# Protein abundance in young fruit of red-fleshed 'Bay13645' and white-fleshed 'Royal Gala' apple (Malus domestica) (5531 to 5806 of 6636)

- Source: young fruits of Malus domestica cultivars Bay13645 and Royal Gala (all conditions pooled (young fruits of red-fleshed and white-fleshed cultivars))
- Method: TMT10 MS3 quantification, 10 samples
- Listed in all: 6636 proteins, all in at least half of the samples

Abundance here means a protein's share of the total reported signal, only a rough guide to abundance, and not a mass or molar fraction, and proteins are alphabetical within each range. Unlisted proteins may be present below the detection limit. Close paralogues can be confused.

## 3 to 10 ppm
- Glycosyltransferase (A0AAN0LJE1)
- Ubiquitin-like modifier-activating enzyme ATG7 (ATG7a) [A0A068EPI7]
- BZIP domain class transcription factor (BZIP17) [D9ZIQ5]
- chitinase (CHTMA) [E5LCK4]
- Ribosomal protein L30 ferredoxin-like fold domain-containing protein (DVH24_000051) [A0A498J391]
- Cyanobacterial aminoacyl-tRNA synthetase CAAD domain-containing protein (DVH24_000213) [A0A498J2S2]
- Legumain prodomain domain-containing protein (DVH24_000589) [A0A498J0F8]
- Ubiquitin-specific protease family C19-related protein (DVH24_000621) [A0A498J582]
- 23 kDa jasmonate-induced protein-like (DVH24_000631) [A0A498J591]
- RING-type domain-containing protein (DVH24_000769) [A0A498K3L2]
- F-box-containing protein 2 (DVH24_001052) [A0A498K0K3]
- chitinase (DVH24_001082) [A0A498K0N4]
- RHOMBOID-like protein (DVH24_001257) [A0A498K5R3]
- Uncharacterized protein (DVH24_001478) [A0A498K4P8]
- Miraculin-like (DVH24_002949) [A0A498K5S6]
- t-SNARE coiled-coil homology domain-containing protein (DVH24_003286) [A0A498IGR0]
- Purple acid phosphatase (DVH24_003409) [A0A498IN54]
- Chorein N-terminal domain-containing protein (DVH24_003472) [A0A498ILD6]
- COP1-interacting protein 7 (DVH24_003595) [A0A498ILY8]
- DUF3700 domain-containing protein (DVH24_003601) [A0A498IPE8]
- Protein ECERIFERUM 7 (DVH24_003866) [A0A498KA45]
- Uncharacterized protein (DVH24_004086) [A0A498KAQ1]
- PWWP domain-containing protein (DVH24_004574) [A0A498IBS3]
- Elongator complex protein 5 (DVH24_004826) [A0A498IFJ3]
- DNA-(apurinic or apyrimidinic site) endonuclease (DVH24_004930) [A0A498IC10]
- Remorin C-terminal domain-containing protein (DVH24_005035) [A0A498IHZ7]
- UBA domain-containing protein (DVH24_005187) [A0A498IJ49]
- RING-type E3 ubiquitin transferase (DVH24_005281) [A0A498KIH8]
- RRM domain-containing protein (DVH24_005445) [A0A498KPM3]
- Zinc finger CCCH domain-containing protein 1 (DVH24_005493) [A0A498KHE9]
- Alkaline/neutral invertase (DVH24_005742) [A0A498IJZ2]
- tRNA ligase phosphodiesterase domain-containing protein (DVH24_005975) [A0A498IP44]
- Laccase (DVH24_006031) [A0A498IJN2]
- Sucrose-phosphatase (DVH24_006298) [A0A498KC95]
- Uncharacterized protein (DVH24_006306) [A0A498K9U2]
- Alpha/beta hydrolase fold-3 domain-containing protein (DVH24_006419) [A0A498KHW9]
- NAD-dependent epimerase/dehydratase domain-containing protein (DVH24_006617) [A0A498KAJ5]
- AAA+ ATPase domain-containing protein (DVH24_006946) [A0A498I5U3]
- Protein kinase domain-containing protein (DVH24_007030) [A0A498HHI2]
- DUF569 domain-containing protein (DVH24_007114) [A0A498HEG0]
- WRKY domain-containing protein (DVH24_007139) [A0A498HLR9]
- Uncharacterized protein (DVH24_007347) [A0A498HLP0]
- AAA+ ATPase domain-containing protein (DVH24_007536) [A0A498HHS0]
- Uncharacterized protein (DVH24_007667) [A0A498HML8]
- Uncharacterized protein (DVH24_007838) [A0A498JVL4]
- Snakin-1 (DVH24_007873) [A0A498JRJ0]
- UDP-N-acetylmuramoyl-L-alanyl-D-glutamate--2,6-diaminopimelate ligase MurE homolog, chloroplastic (DVH24_008065) [A0A498JKM3]
- Mitogen-activated protein kinase (DVH24_008109) [A0A498JIB2]
- Uncharacterized protein (DVH24_008351) [A0A498JRH4]
- EF-hand domain-containing protein (DVH24_008414) [A0A498JPY1]
- AAA+ ATPase domain-containing protein (DVH24_008526) [A0A498JLV0]
- DUF4110 domain-containing protein (DVH24_008621) [A0A498JSA2]
- C3H1-type domain-containing protein (DVH24_008629) [A0A498JJL4]
- FAD-binding FR-type domain-containing protein (DVH24_008679) [A0A498JJS3]
- USP domain-containing protein (DVH24_008813) [A0A498JK57]
- RNA helicase (DVH24_008924) [A0A498JLH9]
- Vacuolar protein sorting-associated protein 26C (DVH24_009146) [A0A498JSW3]
- non-specific serine/threonine protein kinase (DVH24_009154) [A0A498JM76]
- Brix domain-containing protein (DVH24_009311) [A0A498IQG1]
- Protein MULTIPLE CHLOROPLAST DIVISION SITE 1 (DVH24_009609) [A0A498JPD6]
- Glycosyltransferase (DVH24_009703) [A0A498JUJ8]
- CDP-diacylglycerol--inositol 3-phosphatidyltransferase (DVH24_009987) [A0A498JW07]
- J domain-containing protein (DVH24_010011) [A0A498JRL6]
- Flavin-containing monooxygenase (DVH24_010098) [A0A498JV11]
- glucan endo-1,3-beta-D-glucosidase (DVH24_010337) [A0A498JWZ7]
- glutathione gamma-glutamylcysteinyltransferase (DVH24_010571) [A0A498JT65]
- peptidylprolyl isomerase (DVH24_010997) [A0A498JYX4]
- choline-phosphate cytidylyltransferase (DVH24_011017) [A0A498JYZ2]
- C3HC-type domain-containing protein (DVH24_011258) [A0A498JY64]
- non-specific serine/threonine protein kinase (DVH24_011259) [A0A498JYR4]
- RRM domain-containing protein (DVH24_011535) [A0A498JUR5]
- Secretory carrier-associated membrane protein (DVH24_011582) [A0A498JWC2]
- NADH:ubiquinone reductase (non-electrogenic) (DVH24_011599) [A0A498K009]
- Thioredoxin domain-containing protein (DVH24_011730) [A0A498JW41]
- Ubiquitin-specific protease family C19-related protein (DVH24_011777) [A0A498K156]
- NADH-ubiquinone oxidoreductase 21kDa subunit N-terminal domain-containing protein (DVH24_011803) [A0A498JUD8]
- non-specific serine/threonine protein kinase (DVH24_011962) [A0A498JB35]
- NAD(P)H-quinone oxidoreductase subunit M, chloroplastic (DVH24_012039) [A0A498HRV0]
- BZIP domain-containing protein (DVH24_012127) [A0A498HU83]
- RanBP2-type domain-containing protein (DVH24_012142) [A0A498HLS3]
- CUE domain-containing protein (DVH24_012199) [A0A498HSH9]
- ZFYVE26-like TPR repeats domain-containing protein (DVH24_012213) [A0A498HNR8]
- CWF21 domain-containing protein (DVH24_012229) [A0A498HSL1]
- RING-type domain-containing protein (DVH24_012470) [A0A498HMU2]
- Suppressor of forked domain-containing protein (DVH24_012577) [A0A498HVG9]
- Uncharacterized protein (DVH24_012634) [A0A498HQD1]
- PPIase cyclophilin-type domain-containing protein (DVH24_012667) [A0A498HVQ7]
- poly(A)-specific ribonuclease (DVH24_012780) [A0A498HNQ9]
- Uncharacterized protein (DVH24_012866) [A0A498HT79]
- Mediator of RNA polymerase II transcription subunit 30 (DVH24_013049) [A0A498HV32]
- ABC transporter domain-containing protein (DVH24_013084) [A0A498HRM4]
- Amine oxidase (DVH24_013303) [A0A498HME8]
- Protein RDM1 (DVH24_013354) [A0A498HGL3]
- Uncharacterized protein (DVH24_013891) [A0A498JEM0]
- Uncharacterized protein (DVH24_014309) [A0A498JIY8]
- Phosphoglycerate mutase family protein (DVH24_014327) [A0A498IWD6]
- Very-long-chain (3R)-3-hydroxyacyl-CoA dehydratase (DVH24_014458) [A0A498KQ68]
- Elongator complex protein 4 (DVH24_014494) [A0A498KJM0]
- SGNH hydrolase-type esterase domain-containing protein (DVH24_014741) [A0A498K7Q7]
- Chlorophyll synthase (DVH24_014792) [A0A498K716]
- CRAL-TRIO domain-containing protein (DVH24_014856) [A0A498K292]
- ATP-grasp domain-containing protein (DVH24_014873) [A0A498K5J1]
- PDZ domain-containing protein (DVH24_015175) [A0A498K2Z3]
- AB hydrolase-1 domain-containing protein (DVH24_015201) [A0A498K8Y1]
- RRM domain-containing protein (DVH24_015402) [A0A498K8U8]
- Exportin-4 (DVH24_015403) [A0A498K6Y2]
- AT-hook motif nuclear-localized protein (DVH24_015626) [A0A498HL23]
- Purple acid phosphatase (DVH24_016015) [A0A498JE22]
- Glycosyltransferase STELLO2 (DVH24_016100) [A0A498JJR6]
- PI-PLC Y-box domain-containing protein (DVH24_016122) [A0A498JGP6]
- PHD finger protein ALFIN-LIKE (DVH24_016243) [A0A498HW79]
- UspA domain-containing protein (DVH24_016712) [A0A498HT19]
- Tyrosinase copper-binding domain-containing protein (DVH24_017177) [A0A498IVH3]
- Nuclear pore complex protein NUP43 (DVH24_017319) [A0A498ISG0]
- Uncharacterized protein (DVH24_017320) [A0A498IVN5]
- FMN hydroxy acid dehydrogenase domain-containing protein (DVH24_017491) [A0A498ISM6]
- Protein kinase domain-containing protein (DVH24_017573) [A0A498KDQ2]
- Uncharacterized protein (DVH24_017924) [A0A498KJT8]
- Lachrymatory-factor synthase (DVH24_018007) [A0A498KJM6]
- DUF8003 domain-containing protein (DVH24_018049) [A0A498KF52]
- RRM domain-containing protein (DVH24_018388) [A0A498KG56]
- Peptidase A1 domain-containing protein (DVH24_018484) [A0A498KLD6]
- Uncharacterized protein (DVH24_018509) [A0A498KGF6]
- Metaxin (DVH24_018893) [A0A498HJ68]
- Protein DETOXIFICATION (DVH24_019089) [A0A498I428]
- Glycosyltransferase 2-like domain-containing protein (DVH24_019101) [A0A498I528]
- TPX2 C-terminal domain-containing protein (DVH24_019317) [A0A498I0K0]
- DUF642 domain-containing protein (DVH24_019583) [A0A498I3Q0]
- Mitochondrial glycoprotein domain-containing protein (DVH24_019626) [A0A498HYP7]
- Methyltransferase (DVH24_019686) [A0A498HYW3]
- Serine/threonine-protein phosphatase (DVH24_019966) [A0A498HZQ2]
- Complex 1 LYR protein domain-containing protein (DVH24_020080) [A0A498J8M7]
- Uncharacterized protein (DVH24_020102) [A0A498J5P5]
- Transcription initiation factor TFIID subunit 5 (DVH24_020414) [A0A498JDC8]
- AB hydrolase-1 domain-containing protein (DVH24_020620) [A0A498JA38]
- CUE domain-containing protein (DVH24_020623) [A0A498J808]
- BZIP domain-containing protein (DVH24_020712) [A0A498J7C9]
- Coenzyme Q-binding protein COQ10 START domain-containing protein (DVH24_020725) [A0A498JDB1]
- ABC1 atypical kinase-like domain-containing protein (DVH24_020907) [A0A498JCN4]
- Golgi apparatus membrane protein TVP23 (DVH24_021262) [A0A498HVQ4]
- Isochorismatase-like domain-containing protein (DVH24_021272) [A0A498HVR4]
- DNA-directed RNA polymerase RBP11-like dimerisation domain-containing protein (DVH24_021546) [A0A498K1E8]
- Ribosome biogenesis protein NSA2 homolog (DVH24_021915) [A0A498IY72]
- CTP synthase (DVH24_021988) [A0A498IWM7]
- Haloacid dehalogenase-like hydrolase domain-containing protein (DVH24_022127) [A0A498IXL7]
- RRM domain-containing protein (DVH24_022353) [A0A498KJ55]
- PP2A regulatory subunit TAP46 (DVH24_022430) [A0A498KLD9]
- Hexosyltransferase (DVH24_022462) [A0A498KKR9]
- Uncharacterized protein (DVH24_022464) [A0A498KJD8]
- Sec-independent protein translocase protein TATB, chloroplastic (DVH24_022525) [A0A498KMJ2]
- anthranilate synthase (DVH24_022967) [A0A498KV21]
- DUF674 domain-containing protein (DVH24_023150) [A0A498KNB7]
- Uncharacterized protein (DVH24_023341) [A0A498KLZ4]
- Pre-mRNA-splicing factor SPF27 homolog (DVH24_023520) [A0A498I0V9]
- GRAM domain-containing protein (DVH24_023571) [A0A498I5S8]
- Cytochrome P450 (DVH24_023605) [A0A498I747]
- Cytochrome P450 (DVH24_023614) [A0A498I2F3]
- Uncharacterized protein (DVH24_023689) [A0A498I5Q3]
- Calcineurin-like phosphoesterase domain-containing protein (DVH24_023871) [A0A498JH96]
- Carboxypeptidase (DVH24_023971) [A0A498JHJ4]
- Expansin (DVH24_024156) [A0A498JLI4]
- MPN domain-containing protein (DVH24_024271) [A0A498JID0]
- ABC1 atypical kinase-like domain-containing protein (DVH24_024336) [A0A498JM21]
- Protein kinase domain-containing protein (DVH24_024460) [A0A498JI61]
- Cleavage and polyadenylation specificity factor subunit 2 (DVH24_024770) [A0A498JJ41]
- AAA+ ATPase domain-containing protein (DVH24_025056) [A0A498JP56]
- Uncharacterized protein (DVH24_025146) [A0A498HQ02]
- Large ribosomal subunit protein uL18c (DVH24_025228) [A0A498HQL3]
- Methyltransferase type 11 domain-containing protein (DVH24_025281) [A0A498HM28]
- Haloacid dehalogenase-like hydrolase domain-containing protein Sgpp (DVH24_025824) [A0A498KGA1]
- Acyl carrier protein (DVH24_025831) [A0A498KLQ7]
- Uncharacterized protein (DVH24_026854) [A0A498K7P6]
- RAVE complex protein Rav1 C-terminal domain-containing protein (DVH24_026867) [A0A498KTK4]
- non-specific serine/threonine protein kinase (DVH24_026954) [A0A498IPK4]
- Actin-related protein 4 (DVH24_026994) [A0A498IPP2]
- Uncharacterized protein (DVH24_027126) [A0A498IQ84]
- Glycosyl hydrolase family 13 catalytic domain-containing protein (DVH24_027133) [A0A498IPU6]
- RNase H type-1 domain-containing protein (DVH24_027228) [A0A498IM85]
- GDSL esterase/lipase APG (DVH24_027429) [A0A498H8J0]
- Inhibitor I9 domain-containing protein (DVH24_027736) [A0A498H9C3]
- Ribosomal protein L1 (DVH24_027845) [A0A498H8H2]
- Protein VACUOLELESS1 (DVH24_027879) [A0A498HCZ3]
- Cytochrome P450 (DVH24_027936) [A0A498H9V8]
- Nudix hydrolase domain-containing protein (DVH24_028018) [A0A498HFF9]
- RRM domain-containing protein (DVH24_028067) [A0A498HAR7]
- Uncharacterized protein (DVH24_028507) [A0A498IXG6]
- Rho GDP-dissociation inhibitor 1 (DVH24_028750) [A0A498IVM0]
- Ammonium transporter (DVH24_028885) [A0A498HV57]
- DUF668 domain-containing protein (DVH24_028887) [A0A498HRU2]
- TatD related DNase (DVH24_028898) [A0A498HX92]
- RecQ mediated genome instability protein 1 OB-fold domain-containing protein (DVH24_029236) [A0A498HY62]
- Uncharacterized protein (DVH24_029308) [A0A498HYD0]
- protein-serine/threonine phosphatase (DVH24_029323) [A0A498HXB1]
- RING-type domain-containing protein (DVH24_029325) [A0A498HWT3]
- Derlin (DVH24_029387) [A0A498HTA4]
- non-specific serine/threonine protein kinase (DVH24_029467) [A0A498HTH7]
- Rhodanese domain-containing protein (DVH24_029674) [A0A498I1G8]
- J domain-containing protein (DVH24_029835) [A0A498HY83]
- Cupin type-1 domain-containing protein (DVH24_029899) [A0A498HUA6]
- Uncharacterized protein (DVH24_029984) [A0A498I2F4]
- RING-type E3 ubiquitin transferase (DVH24_030123) [A0A498HZJ4]
- ABC transporter domain-containing protein (DVH24_030311) [A0A498KAB1]
- NIF system FeS cluster assembly NifU C-terminal domain-containing protein (DVH24_030713) [A0A498HC83]
- glutathione transferase (DVH24_030781) [G3LX80]
- Uncharacterized protein (DVH24_030813) [A0A498KPM0]
- Terpene cyclase/mutase family member (DVH24_030990) [A0A498HH43]
- HMG box domain-containing protein (DVH24_031331) [A0A498HC02]
- BRCT domain-containing protein (DVH24_031402) [A0A498HDD9]
- Fungal lipase-like domain-containing protein (DVH24_031821) [A0A498J5E8]
- Large ribosomal subunit protein uL30m (DVH24_032376) [A0A498J2N2]
- Mitochondrial import inner membrane translocase subunit (DVH24_032856) [A0A498KAL0]
- Proliferating cell nuclear antigen (DVH24_033014) [A0A498INA5]
- Spindle assembly checkpoint component MAD1 (DVH24_033092) [A0A498JAN9]
- Sm protein F (DVH24_033099) [A0A498JEG3]
- non-specific serine/threonine protein kinase (DVH24_033120) [A0A498JDV5]
- PB1 domain-containing protein (DVH24_033430) [A0A498JER8]
- non-specific serine/threonine protein kinase (DVH24_033445) [A0A498J9T4]
- Membrane insertase YidC/Oxa/ALB C-terminal domain-containing protein (DVH24_033740) [A0A498HQH5]
- Uncharacterized protein (DVH24_033919) [A0A498KU81]
- shikimate dehydrogenase (NADP(+)) (DVH24_034049) [A0A498KUJ7]
- non-specific serine/threonine protein kinase (DVH24_034060) [A0A498KWZ4]
- Enoyl reductase (ER) domain-containing protein (DVH24_034298) [A0A498IVI8]
- Peptidase M50 domain-containing protein (DVH24_034417) [A0A498IYS3]
- Protein DETOXIFICATION (DVH24_034667) [A0A498IZT2]
- SHSP domain-containing protein (DVH24_034724) [A0A498J0D9]
- NAD-dependent epimerase/dehydratase domain-containing protein (DVH24_034732) [A0A498J1H9]
- 40S ribosomal protein S14 (DVH24_034899) [A0A498ICQ9]
- IQ domain-containing protein IQM3-like (DVH24_034968) [A0A498IHR4]
- Ribosome production factor 2 homolog (DVH24_035001) [A0A498IEE6]
- Uncharacterized protein (DVH24_035007) [A0A498IDT1]
- Uncharacterized protein (DVH24_035031) [A0A498IEH2]
- Post-GPI attachment to proteins factor 3 (DVH24_035076) [A0A498IHN3]
- LanC-like protein GCL2 (DVH24_035244) [A0A498J4R2]
- Uncharacterized protein (DVH24_035395) [A0A498JB98]
- Agenet domain-containing protein (DVH24_035516) [A0A498JAB8]
- protein-tyrosine-phosphatase (DVH24_035680) [A0A498JTZ5]
- Calcineurin B-like protein (DVH24_035810) [A0A498JUC7]
- RING-type domain-containing protein (DVH24_035888) [A0A498JNT9]
- Protein transport protein sec16 (DVH24_035929) [A0A498JVN2]
- YbaK/aminoacyl-tRNA synthetase-associated domain-containing protein (DVH24_035955) [A0A498JQU4]
- Reticulon-like protein (DVH24_036071) [A0A498IES7]
- EGF-like calcium-binding domain-containing protein (DVH24_036344) [A0A498ILA9]
- G-patch domain-containing protein (DVH24_036442) [A0A498IKW1]
- U1-type domain-containing protein (DVH24_036518) [A0A498IJB8]
- Uncharacterized protein (DVH24_036682) [A0A498ILL0]
- PPM-type phosphatase domain-containing protein (DVH24_036923) [A0A498IKS6]
- ABC transporter domain-containing protein (DVH24_037428) [A0A498HH45]
- N-acetyltransferase domain-containing protein (DVH24_037480) [A0A498HE08]
- Protein kinase domain-containing protein (DVH24_037633) [A0A498IXC8]
- Fe2OG dioxygenase domain-containing protein (DVH24_037914) [A0A498JYP3]
- K Homology domain-containing protein (DVH24_038274) [A0A498K706]
- NAB domain-containing protein (DVH24_038334) [A0A498K744]
- Amine oxidase domain-containing protein (DVH24_038371) [A0A498K9X3]
- E3 ubiquitin-protein ligase listerin (DVH24_038398) [A0A498KCN1]
- Protein kinase domain-containing protein (DVH24_038449) [A0A498KEJ4]
- (R)-mandelonitrile lyase (DVH24_038637) [A0A498KFV8]
- Protein kinase domain-containing protein (DVH24_038838) [A0A498KDV7]
- Succinate dehydrogenase subunit 6, mitochondrial (DVH24_039190) [A0A498KC32]
- SGNH hydrolase-type esterase domain-containing protein (DVH24_039615) [A0A498I643]
- Protein kinase domain-containing protein (DVH24_039647) [A0A498I288]
- S1 motif domain-containing protein (DVH24_039750) [A0A498I4F6]
- Dual specificity protein phosphatase PHS1 (DVH24_039858) [A0A498I7E6]
- Uncharacterized protein (DVH24_040036) [A0A498I7L9]
- cysteine--tRNA ligase (DVH24_040441) [A0A498IAQ5]
- protein-S-isoprenylcysteine alpha-carbonyl methylesterase (DVH24_040518) [A0A498ICR6]
- Uncharacterized protein (DVH24_040890) [A0A498IEU4]
- DNA replication licensing factor MCM2 (DVH24_041154) [A0A498IDC4]
- ALOG domain-containing protein (DVH24_041683) [A0A498IRX9]
- RRM domain-containing protein (DVH24_042180) [A0A498IXF3]
- Trm112p-like protein (DVH24_042524) [A0A498JB95]
- serine--tRNA ligase (DVH24_042574) [A0A498JBE2]
- Phosphopantothenoylcysteine decarboxylase HAL3 (HAL3) [A0A498JQK2]
- Adenylyltransferase and sulfurtransferase MOCS3 (MOCS3) [A0A498KD51]
- 50S ribosomal protein L23, chloroplastic (rpl23) [A0A223A9V6]
- Photosystem I assembly protein Ycf3 (ycf3) [A0A7U3HYJ3]
- YTH domain-containing family protein (YTP6) [X2FJF3]